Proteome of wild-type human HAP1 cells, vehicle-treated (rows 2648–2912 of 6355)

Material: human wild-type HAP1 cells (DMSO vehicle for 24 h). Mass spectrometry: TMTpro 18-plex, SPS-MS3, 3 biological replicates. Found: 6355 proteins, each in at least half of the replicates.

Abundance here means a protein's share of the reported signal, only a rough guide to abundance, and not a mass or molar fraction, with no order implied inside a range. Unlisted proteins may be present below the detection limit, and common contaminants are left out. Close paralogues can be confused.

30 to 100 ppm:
gene,protein_id,description
AAR2,Q9Y312,Protein AAR2 homolog
AARS2,Q5JTZ9,"Alanine--tRNA ligase, mitochondrial"
ABI1,Q8IZP0,Abl interactor 1
ADGRE5,P48960,Adhesion G protein-coupled receptor E5
AGPAT5,Q9NUQ2,1-acyl-sn-glycerol-3-phosphate acyltransferase epsilon
AGTPBP1,Q9UPW5,Cytosolic carboxypeptidase 1
AK6,Q9Y3D8,Adenylate kinase isoenzyme 6
AKAP8,O43823,A-kinase anchor protein 8
ALDH4A1,P30038,"Delta-1-pyrroline-5-carboxylate dehydrogenase, mitochondrial"
ALG5,Q9Y673,Dolichyl-phosphate beta-glucosyltransferase
APPL1,Q9UKG1,DCC-interacting protein 13-alpha
APTX,Q7Z2E3,Aprataxin
ARIH2,O95376,E3 ubiquitin-protein ligase ARIH2
AS3MT,Q9HBK9,Arsenite methyltransferase
ASAH1,Q13510,Acid ceramidase
ATAD1,Q8NBU5,Outer mitochondrial transmembrane helix translocase
ATG3,Q9NT62,Ubiquitin-like-conjugating enzyme ATG3
ATG4B,Q9Y4P1,Cysteine protease ATG4B
ATG7,O95352,Ubiquitin-like modifier-activating enzyme ATG7
ATP6V0A1,Q93050,V-type proton ATPase 116 kDa subunit a 1
ATP6V1D,Q9Y5K8,V-type proton ATPase subunit D
ATPAF1,Q5TC12,ATP synthase mitochondrial F1 complex assembly factor 1
BAX,Q07812,Apoptosis regulator BAX
BLTP3A,Q6BDS2,Bridge-like lipid transfer protein family member 3A
BLVRB,P30043,Flavin reductase (NADPH)
CAMSAP2,Q08AD1,Calmodulin-regulated spectrin-associated protein 2
CAP2,P40123,Adenylyl cyclase-associated protein 2
CASP6,P55212,Caspase-6
CBFB,Q13951,Core-binding factor subunit beta
CCDC12,Q8WUD4,Coiled-coil domain-containing protein 12
CCDC51,Q96ER9,Mitochondrial potassium channel
CCNB2,O95067,G2/mitotic-specific cyclin-B2
CD47,Q08722,Leukocyte surface antigen CD47
CD55,P08174,Complement decay-accelerating factor
CDCA3,Q99618,Cell division cycle-associated protein 3
CDCA8,Q53HL2,Borealin
CENPH,Q9H3R5,Centromere protein H
CENPV,Q7Z7K6,Centromere protein V
CEP131,Q9UPN4,Centrosomal protein of 131 kDa
CFAP20,Q9Y6A4,Cilia- and flagella-associated protein 20
CHEK1,O14757,Serine/threonine-protein kinase Chk1
CIAO1,O76071,Probable cytosolic iron-sulfur protein assembly protein CIAO1
CIRBP,Q14011,Cold-inducible RNA-binding protein
CLEC16A,Q2KHT3,Protein CLEC16A
CLPTM1L,Q96KA5,Lipid scramblase CLPTM1L
COA7,Q96BR5,Cytochrome c oxidase assembly factor 7
COG1,Q8WTW3,Conserved oligomeric Golgi complex subunit 1
COX15,Q7KZN9,Heme A synthase COX15
COX5B,P10606,"Cytochrome c oxidase subunit 5B, mitochondrial"
CPNE1,Q99829,Copine-1
CTDP1,Q9Y5B0,RNA polymerase II subunit A C-terminal domain phosphatase
DACH1,Q9UI36,Dachshund homolog 1
DCP1A,Q9NPI6,mRNA-decapping enzyme 1A
DCUN1D1,Q96GG9,DCN1-like protein 1
DNAJA3,Q96EY1,"DnaJ homolog subfamily A member 3, mitochondrial"
DNAJC17,Q9NVM6,DnaJ homolog subfamily C member 17
DPP7,Q9UHL4,Dipeptidyl peptidase 2
DPP9,Q86TI2,Dipeptidyl peptidase 9
DTL,Q9NZJ0,Denticleless protein homolog
EIF4ENIF1,Q9NRA8,Eukaryotic translation initiation factor 4E transporter
ELMOD2,Q8IZ81,ELMO domain-containing protein 2
EMC7,Q9NPA0,Endoplasmic reticulum membrane protein complex subunit 7
ENSA,O43768,Alpha-endosulfine
EPN1,Q9Y6I3,Epsin-1
EXOSC4,Q9NPD3,Exosome complex component RRP41
EXOSC6,Q5RKV6,Exosome complex component MTR3
FADS1,O60427,Acyl-CoA (8-3)-desaturase
FAM50A,Q14320,Protein FAM50A
FBN2,P35556,Fibrillin-2
FBXW11,Q9UKB1,F-box/WD repeat-containing protein 11
FDXR,P22570,"NADPH:adrenodoxin oxidoreductase, mitochondrial"
FECH,P22830,"Ferrochelatase, mitochondrial"
FHOD1,Q9Y613,FH1/FH2 domain-containing protein 1
FKBP11,Q9NYL4,Peptidyl-prolyl cis-trans isomerase FKBP11
GAB2,Q9UQC2,GRB2-associated-binding protein 2
GALK2,Q01415,N-acetylgalactosamine kinase
GBA1,P04062,Lysosomal acid glucosylceramidase
GCFC2,P16383,Intron Large complex component GCFC2
GFUS,Q13630,GDP-L-fucose synthase
GIT1,Q9Y2X7,ARF GTPase-activating protein GIT1
GLMN,Q92990,Glomulin
GNPAT,O15228,Dihydroxyacetone phosphate acyltransferase
GNS,P15586,N-acetylglucosamine-6-sulfatase
GSTA4,O15217,Glutathione S-transferase A4
HAUS1,Q96CS2,HAUS augmin-like complex subunit 1
HCCS,P53701,Holocytochrome c-type synthase
HDGFL3,Q9Y3E1,Hepatoma-derived growth factor-related protein 3
HNRNPLL,Q8WVV9,Heterogeneous nuclear ribonucleoprotein L-like
HPCAL1/HPCA,P37235,Hippocalcin-like protein 1
IFT56,A0AVF1,Intraflagellar transport protein 56
IGBP1,P78318,Immunoglobulin-binding protein 1
INTS12,Q96CB8,Integrator complex subunit 12
INTS14,Q96SY0,Integrator complex subunit 14
INTS6,Q9UL03,Integrator complex subunit 6
IRF2BP1,Q8IU81,Interferon regulatory factor 2-binding protein 1
ITGA6,P23229,Integrin alpha-6
ITM2A,O43736,Integral membrane protein 2A
JAM3,Q9BX67,Junctional adhesion molecule C
KATNB1,Q9BVA0,Katanin p80 WD40 repeat-containing subunit B1
KDELR1,P24390,ER lumen protein-retaining receptor 1
KEAP1,Q14145,Kelch-like ECH-associated protein 1
KIF3B,O15066,Kinesin-like protein KIF3B
KLC2,Q9H0B6,Kinesin light chain 2
KMT2A,Q03164,Histone-lysine N-methyltransferase 2A
KNSTRN,Q9Y448,Small kinetochore-associated protein
KPNA4,O00629,Importin subunit alpha-3
L2HGDH,Q9H9P8,"L-2-hydroxyglutarate dehydrogenase, mitochondrial"
LAMTOR1,Q6IAA8,Ragulator complex protein LAMTOR1
LANCL1,O43813,Glutathione S-transferase LANCL1
LENG8,Q96PV6,Leukocyte receptor cluster member 8
LIN28B,Q6ZN17,Protein lin-28 homolog B
LRIF1,Q5T3J3,Ligand-dependent nuclear receptor-interacting factor 1
LRRC57,Q8N9N7,Leucine-rich repeat-containing protein 57
LRRC8D,Q7L1W4,Volume-regulated anion channel subunit LRRC8D
MAK16,Q9BXY0,Protein MAK16 homolog
MAP2K7,O14733,Dual specificity mitogen-activated protein kinase kinase 7
MAP3K7,O43318,Mitogen-activated protein kinase kinase kinase 7
MAP7,Q14244,Ensconsin
MARS2,Q96GW9,"Methionine--tRNA ligase, mitochondrial"
MCAM,P43121,Cell surface glycoprotein MUC18
MCAT,Q8IVS2,"Malonyl-CoA-acyl carrier protein transacylase, mitochondrial"
MECR,Q9BV79,"Enoyl-[acyl-carrier-protein] reductase, mitochondrial"
MFAP1,P55081,Microfibrillar-associated protein 1
MICOS13,Q5XKP0,MICOS complex subunit MIC13
MOB4,Q9Y3A3,MOB-like protein phocein
MORF4L1,Q9UBU8,Mortality factor 4-like protein 1
MRPL15,Q9P015,Large ribosomal subunit protein uL15m
MRPL19,P49406,Large ribosomal subunit protein bL19m
MRPL22,Q9NWU5,Large ribosomal subunit protein uL22m
MRPL24,Q96A35,Large ribosomal subunit protein uL24m
MRPL30,Q8TCC3,Large ribosomal subunit protein uL30m
MRPL37,Q9BZE1,Large ribosomal subunit protein mL37
MRPL40,Q9NQ50,Large ribosomal subunit protein mL40
MRPS10,P82664,Small ribosomal subunit protein uS10m
MRPS18B,Q9Y676,Small ribosomal subunit protein mS40
MRPS23,Q9Y3D9,Small ribosomal subunit protein mS23
MRRF,Q96E11,"Ribosome-recycling factor, mitochondrial"
MSI1,O43347,RNA-binding protein Musashi homolog 1
NAPRT,Q6XQN6,Nicotinate phosphoribosyltransferase
NCDN,Q9UBB6,Neurochondrin
NCOA5,Q9HCD5,Nuclear receptor coactivator 5
NDUFC2/NDUFC2-KCTD14,O95298,NADH dehydrogenase [ubiquinone] 1 subunit C2
NDUFS8,O00217,"NADH dehydrogenase [ubiquinone] iron-sulfur protein 8, mitochondrial"
NECTIN2,Q92692,Nectin-2
NOTCH2,Q04721,Neurogenic locus notch homolog protein 2
NT5C,Q8TCD5,"5'(3')-deoxyribonucleotidase, cytosolic type"
NTMT1,Q9BV86,N-terminal Xaa-Pro-Lys N-methyltransferase 1
NUCB2,P80303,Nucleobindin-2
OBI1,Q5W0B1,ORC ubiquitin ligase 1
OSTC,Q9NRP0,Oligosaccharyltransferase complex subunit OSTC
PATL1,Q86TB9,Protein PAT1 homolog 1
PDCL3,Q9H2J4,Phosducin-like protein 3
PELO,Q9BRX2,Protein pelota homolog
PEX14,O75381,Peroxisomal membrane protein PEX14
PEX5,P50542,Peroxisomal targeting signal 1 receptor
PHF5A,Q7RTV0,PHD finger-like domain-containing protein 5A
PI4K2A,Q9BTU6,Phosphatidylinositol 4-kinase type 2-alpha
PIGT,Q969N2,GPI-anchor transamidase component PIGT
PIN4,Q9Y237,Peptidyl-prolyl cis-trans isomerase NIMA-interacting 4
PLEKHA5,Q9HAU0,Pleckstrin homology domain-containing family A member 5
PLGRKT,Q9HBL7,Plasminogen receptor (KT)
POLR2D,O15514,DNA-directed RNA polymerase II subunit RPB4
POLR3C,Q9BUI4,DNA-directed RNA polymerase III subunit RPC3
PPFIBP1,Q86W92,Liprin-beta-1
PPIL1,Q9Y3C6,Peptidyl-prolyl cis-trans isomerase-like 1
PPP2R1B,P30154,Serine/threonine-protein phosphatase 2A 65 kDa regulatory subunit A beta isoform
PPP4R1,Q8TF05,Serine/threonine-protein phosphatase 4 regulatory subunit 1
PRKCI,P41743,Protein kinase C iota type
PRORP,O15091,Mitochondrial ribonuclease P catalytic subunit
PRPF38A,Q8NAV1,Pre-mRNA-splicing factor 38A
PRPF39,Q86UA1,Pre-mRNA-processing factor 39
PTGR2,Q8N8N7,Prostaglandin reductase 2
PTPN2,P17706,Tyrosine-protein phosphatase non-receptor type 2
PTRH2,Q9Y3E5,"Peptidyl-tRNA hydrolase 2, mitochondrial"
PTRHD1,Q6GMV3,Putative peptidyl-tRNA hydrolase PTRHD1
PYCR2,Q96C36,Pyrroline-5-carboxylate reductase 2
QRSL1,Q9H0R6,"Glutamyl-tRNA(Gln) amidotransferase subunit A, mitochondrial"
QSER1,Q2KHR3,Glutamine and serine-rich protein 1
RAD18,Q9NS91,E3 ubiquitin-protein ligase RAD18
RAP2B,P61225,Ras-related protein Rap-2b
RBM5,P52756,RNA-binding protein 5
RBP1,P09455,Retinol-binding protein 1
REPS1,Q96D71,RalBP1-associated Eps domain-containing protein 1
RIC8A,Q9NPQ8,Chaperone Ric-8A
RIPOR1,Q6ZS17,Rho family-interacting cell polarization regulator 1
RLIG1,Q8N999,RNA ligase 1
RMC1,Q96DM3,Regulator of MON1-CCZ1 complex
RMND1,Q9NWS8,Required for meiotic nuclear division protein 1 homolog
RNASEH2A,O75792,Ribonuclease H2 subunit A
RPRD1B,Q9NQG5,Regulation of nuclear pre-mRNA domain-containing protein 1B
RPS29,P62273,Small ribosomal subunit protein uS14
RPS6KA3,P51812,Ribosomal protein S6 kinase alpha-3
RSBN1L,Q6PCB5,Lysine-specific demethylase RSBN1L
S100A13,Q99584,Protein S100-A13
SAMD4B,Q5PRF9,Protein Smaug homolog 2
SAP30BP,Q9UHR5,SAP30-binding protein
SAR1B,Q9Y6B6,Small COPII coat GTPase SAR1B
SCARB2,Q14108,Lysosome membrane protein 2
SCCPDH,Q8NBX0,Saccharopine dehydrogenase-like oxidoreductase
SDF2L1,Q9HCN8,Stromal cell-derived factor 2-like protein 1
SEC11A,P67812,Signal peptidase complex catalytic subunit SEC11A
SEC61B,P60468,Protein transport protein Sec61 subunit beta
SEPTIN11,Q9NVA2,Septin-11
SETD2,Q9BYW2,Histone-lysine N-methyltransferase SETD2
SH3BGRL,O75368,Adapter SH3BGRL
SH3GLB1,Q9Y371,Endophilin-B1
SHCBP1,Q8NEM2,SHC SH2 domain-binding protein 1
SHTN1,A0MZ66,Shootin-1
SKA3,Q8IX90,Spindle and kinetochore-associated protein 3
SLC25A20,O43772,Mitochondrial carnitine/acylcarnitine carrier protein
SLC43A3,Q8NBI5,Equilibrative nucleobase transporter 1
SMARCD2,Q92925,SWI/SNF-related matrix-associated actin-dependent regulator of chromatin subfamily D member 2
SMN1,Q16637,Survival motor neuron protein
SPECC1,Q5M775,Cytospin-B
SRA1,Q9HD15,Steroid receptor RNA activator 1
SRGAP2/SRGAP2B,O75044,SLIT-ROBO Rho GTPase-activating protein 2
SRSF10,O75494,Serine/arginine-rich splicing factor 10
STK4,Q13043,Serine/threonine-protein kinase 4
STX7,O15400,Syntaxin-7
SUN2,Q9UH99,SUN domain-containing protein 2
SURF4,O15260,Surfeit locus protein 4
TAB1,Q15750,TGF-beta-activated kinase 1 and MAP3K7-binding protein 1
TAF6,P49848,Transcription initiation factor TFIID subunit 6
TBP/TBPL2,P20226,TATA-box-binding protein
TERF2IP,Q9NYB0,Telomeric repeat-binding factor 2-interacting protein 1
TGOLN2,O43493,Trans-Golgi network integral membrane protein 2
THG1L,Q9NWX6,Probable tRNA(His) guanylyltransferase
THNSL1,Q8IYQ7,Threonine synthase-like 1
THOC6,Q86W42,THO complex subunit 6
TIMM8B,Q9Y5J9,Mitochondrial import inner membrane translocase subunit Tim8 B
TMED5,Q9Y3A6,Transmembrane emp24 domain-containing protein 5
TMEM209,Q96SK2,Transmembrane protein 209
TMEM97,Q5BJF2,Sigma intracellular receptor 2
TMX3,Q96JJ7,Protein disulfide-isomerase TMX3
TPM1,P09493,Tropomyosin alpha-1 chain
TPPP3,Q9BW30,Tubulin polymerization-promoting protein family member 3
TRAPPC3,O43617,Trafficking protein particle complex subunit 3
TRAPPC8,Q9Y2L5,Trafficking protein particle complex subunit 8
TRMT112,Q9UI30,Multifunctional methyltransferase subunit TRM112-like protein
TUBG1/TUBG2,P23258,Tubulin gamma-1 chain
UAP1,Q16222,UDP-N-acetylhexosamine pyrophosphorylase
UBL4A,P11441,Ubiquitin-like protein 4A
UBQLN1,Q9UMX0,Ubiquilin-1
UBQLN4,Q9NRR5,Ubiquilin-4
UBR1,Q8IWV7,E3 ubiquitin-protein ligase UBR1
UFD1,Q92890,Ubiquitin recognition factor in ER-associated degradation protein 1
UQCRB,P14927,Cytochrome b-c1 complex subunit 7
USP11,P51784,Ubiquitin carboxyl-terminal hydrolase 11
VPS16,Q9H269,Vacuolar protein sorting-associated protein 16 homolog
VPS28,Q9UK41,Vacuolar protein sorting-associated protein 28 homolog
VPS51,Q9UID3,Vacuolar protein sorting-associated protein 51 homolog
VRK2,Q86Y07,Serine/threonine-protein kinase VRK2
WDR41,Q9HAD4,WD repeat-containing protein 41
WRNIP1,Q96S55,ATPase WRNIP1
YAP1,P46937,Transcriptional coactivator YAP1
YES1,P07947,Tyrosine-protein kinase Yes
ZBTB10,Q96DT7,Zinc finger and BTB domain-containing protein 10
ZC3H7A,Q8IWR0,Zinc finger CCCH domain-containing protein 7A
ZCCHC9,Q8N567,Zinc finger CCHC domain-containing protein 9
ZMYM3,Q14202,Zinc finger MYM-type protein 3
ZNF516,Q92618,Zinc finger protein 516
ZNF609,O15014,Zinc finger protein 609
ZNF706,Q9Y5V0,Zinc finger protein 706
ZNF830,Q96NB3,Zinc finger protein 830
ZZEF1,O43149,Zinc finger ZZ-type and EF-hand domain-containing protein 1